Fecal metabolites of Swiss Webster mice mono-colonized with Citrobacter portucalensis versus germ-free

Germ-free adult male Swiss Webster mice were colonized with Citrobacter portucalensis, a facultatively anaerobic member of the Enterobacteriaceae, and sampled nine days later alongside germ-free controls. Feces were profiled by hydrophilic interaction chromatography mass spectrometry with identification against a library of authentic standards.

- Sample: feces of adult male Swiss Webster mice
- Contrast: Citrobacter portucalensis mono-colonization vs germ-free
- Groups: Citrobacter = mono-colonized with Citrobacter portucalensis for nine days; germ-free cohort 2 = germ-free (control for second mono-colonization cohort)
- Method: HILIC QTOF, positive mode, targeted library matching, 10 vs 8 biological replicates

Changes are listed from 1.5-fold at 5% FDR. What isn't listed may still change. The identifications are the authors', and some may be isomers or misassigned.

Of 77 compounds tested, 20 were higher and 22 lower in “Citrobacter” than in “germ-free cohort 2”.

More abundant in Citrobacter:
molecule	factor	same_direction_in	q
1,3-Diaminopropane	55×	5/5	0.0003
Putrescine	41×	10/10	0.0003
Riboflavin	37×	5/5	0.004
N-Acetylputrescine	31×	10/10	2e-05
Deoxycarnitine	20×	10/10	0.0001
Cadaverine	6.2×	10/10	0.02
Agmatine	5.9×	10/10	0.0007
Acetylcholine	3.6×	5/5	0.008
Tauroursodeoxycholic acid	3.5×	5/5	0.02
Biliverdin	3.4×	5/5	0.03
Hypoxanthine	3.1×	10/10	0.02
1-Methylnicotinamide	2.6×	10/10	0.02
Citrulline	2.2×	5/5	0.01
Homocitrulline	2.1×	5/5	0.01
Lysine	2.1×	10/10	0.003
Choline	2×	5/5	0.02
Arginine	1.8×	10/10	0.004
Tryptophan	1.6×	10/10	0.03
Allo-isoleucine or Isoleucine	1.5×	10/10	0.02
Ornithine	1.5×	10/10	0.04

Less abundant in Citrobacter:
molecule	factor	same_direction_in	q
Deoxycytidine	22×	10/10	0.006
Raffinose	18×	10/10	0.02
Allothreonine or Homoserine	18×	5/5	0.0003
Threonine	17×	5/5	5e-05
Guanosine	15×	10/10	2e-05
Cytosine	15×	10/10	0.0003
Trimethylamine N-oxide	11×	5/5	0.008
5-Methylcytosine	9.8×	10/10	0.01
Asparagine	8.8×	10/10	2e-05
Glutamic acid	8.1×	5/5	0.0003
Glucosamine	7.9×	10/10	3e-05
N-Methyl-aspartic acid	7.5×	5/5	0.0003
Mannitol	7.1×	5/5	0.01
Glutamine	6.7×	10/10	3e-05
Serine	4.4×	10/10	0.004
Ophthalmic acid	3.9×	5/5	0.01
Acetylcarnitine	3.8×	10/10	0.004
4-Guanidinobutanoic acid	3.1×	10/10	0.01
Inosine	2.5×	10/10	0.02
Carnitine	2.5×	10/10	0.02
Aspartic acid	2.5×	10/10	0.03
Thiamine	2.2×	10/10	0.04

Polyamines and related amines lead the increases, including 1,3-diaminopropane, putrescine, N-acetylputrescine, cadaverine and agmatine, in keeping with bacterial amino acid decarboxylation. Threonine, serine, asparagine and glutamine are markedly lower, consistent with their use by the bacterium. Trimethylamine N-oxide is also lower.